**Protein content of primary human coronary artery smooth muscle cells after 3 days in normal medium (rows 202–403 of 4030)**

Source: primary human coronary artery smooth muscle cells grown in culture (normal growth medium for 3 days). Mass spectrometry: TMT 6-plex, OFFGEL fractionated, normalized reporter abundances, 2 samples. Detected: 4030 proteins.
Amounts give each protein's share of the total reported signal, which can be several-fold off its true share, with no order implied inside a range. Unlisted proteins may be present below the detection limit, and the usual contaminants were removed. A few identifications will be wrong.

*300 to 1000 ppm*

* A0A140VK27 – Leukotriene A(4) hydrolase
* A0A140VK44 – Proteasome subunit alpha type
* A0A1B0GU03 – Cathepsin D
* A8K3H8 – cDNA FLJ77680, highly similar to Homo sapiens protein phosphatase 2 (formerly 2A), regulatory subunit A (PR 65), alpha isoform (PPP2R1A), mRNA
* A8K4Z4 – 60S acidic ribosomal protein P0
* A8K5M4 – Non-specific serine/threonine protein kinase
* A8K8F6 – cDNA FLJ78417, highly similar to Homo sapiens low density lipoprotein receptor-related protein associated protein 1 (LRPAP1), mRNA
* ACAT1
* ACTR1A
* ALDH9A1
* ANK3
* ANXA4
* AP2M1
* AP3B1
* ARCN1
* ARPC2
* ASPH
* ATP1B3
* ATP2B1
* ATP2B4
* ATP5PO
* B2R6P3 – cDNA, FLJ93047, highly similar to Homo sapiens matrix metallopeptidase 14 (membrane-inserted) (MMP14), mRNA
* B2R7P8 – cDNA, FLJ93545, highly similar to Homo sapiens 5-aminoimidazole-4-carboxamide ribonucleotide formyltransferase/IMP cyclohydrolase (ATIC), mRNA
* B2R8R5 – cDNA, FLJ94025, highly similar to Homo sapiens tripartite motif-containing 28 (TRIM28), mRNA
* B2R983 – cDNA, FLJ94267, highly similar to Homo sapiens glutathione S-transferase omega 1 (GSTO1), mRNA
* B2RAH5 – cDNA, FLJ94919, highly similar to Homo sapiens protein phosphatase 1, regulatory (inhibitor) subunit 12A (PPP1R12A), mRNA
* B2RAW0 – cDNA, FLJ95154, highly similar to Homo sapiens disabled homolog 2, mitogen-responsive phosphoprotein (Drosophila) (DAB2), mRNA
* B2RBR9 – cDNA, FLJ95650, highly similar to Homo sapiens karyopherin (importin) beta 1 (KPNB1), mRNA
* B2RCT6 – cDNA, FLJ96276, highly similar to Homo sapiens G1 to S phase transition 1 (GSPT1), mRNA
* B2RD79 – cDNA, FLJ96494, highly similar to Homo sapiens ubiquitin specific peptidase 14 (tRNA-guanine transglycosylase) (USP14), mRNA
* B2RDI5 – cDNA, FLJ96627, highly similar to Homo sapiens calpain 1, (mu/I) large subunit (CAPN1), mRNA
* B4DEA8 – cDNA FLJ56425, highly similar to Very-long-chain specific acyl-CoAdehydrogenase, mitochondrial
* B4DJQ5 – cDNA FLJ59211, highly similar to Glucosidase 2 subunit beta
* B4DR52 – Histone H2B
* B4DTU7 – 10-formyltetrahydrofolate dehydrogenase
* B4DWA6 – cDNA FLJ60094, highly similar to F-actin capping protein subunit beta
* B4E1U9 – cDNA FLJ54776, highly similar to Cell division control protein 42 homolog
* BANF1
* BCLAF1
* BZW1
* CACNA2D1
* CARS1
* CBR1
* CCT4
* CDC37
* CKAP5
* CLIC1
* CLIC4
* CMPK1
* CNDP2
* CNP
* COL1A2
* COL3A1
* COPG1
* CSE1L
* CYB5R1
* DDB1
* DECR1
* derp12
* DHX9
* DSP
* ECHS1
* EDIL3
* EEF1G
* EHD1
* EIF2AK2
* EIF4A2
* EIF5A
* ERP29
* ESD
* ETF1
* FABP5
* FAP
* FARSB
* FBN1
* FKBP4
* FSCN1
* GDI1
* GFPT1
* GLG1
* GNAI2
* GOLGA3
* GOLGB1
* H1-4
* hCG_28765
* HEL-S-112
* HEL-S-129m
* HEL-S-22
* HEL-S-276
* HEL-S-310
* HEL-S-47e
* HEL-S-66p
* HEL-S-67p
* HMGB1
* HNRNPC
* HNRNPK
* HNRNPM
* HNRPA1
* HNRPD
* HSD17B4
* IDH1
* IDH2
* IFIT1
* IGF2BP3
* IMPDH2
* KLC1
* LAMB1
* LAMC1
* LAP3
* LMNB2
* MDH2
* MTHFD1
* MX1
* MYL6
* MYO1C
* MYO1D
* NANS
* NAP1L1
* NAPA
* NARS1
* NIBAN2
* NNMT
* NNT
* NPEPPS
* NPM1
* NQO1
* NSF
* NT5E
* OLA1
* OPTN
* PA2G4
* PABPC4
* PAFAH1B1
* PALLD
* PAPSS2
* PDIA5
* PDLIM5
* PDLIM7
* PFKP
* PGM3
* PLIN3
* PRDX5
* PREP
* PRMT1
* PSAT1
* PSMC3
* PYGB
* PYGL
* Q5D1D5 – Guanylate binding protein 1
* RAB10
* RAC1
* RANBP5
* RAP1B
* RECQL
* RHOA
* RO60
* RPL10A
* RPL11
* RPL13
* RPL17-C18orf32
* RPL23A
* RPL27
* RPL7
* RPL7A
* RPN2
* RPS12
* RPS6
* RPS8
* RPS9
* RTCB
* S100A6
* SAR1A
* SEC24D
* SERBP1
* SERPINE2
* SLC25A3
* SLC25A5
* SNX1
* STOM
* STRAP
* SVIL
* SWAP70
* SYNCRIP
* SYNE1
* TAGLN2
* TMED2
* TPD52L2
* TPM4
* TPR
* TUFM
* UACA
* UBA1
* UBE1L2
* UGDH
* USO1
* VAPA
* VAT1
* VDAC3
* WARS
* XRCC5
* YWHAB
* YWHAQ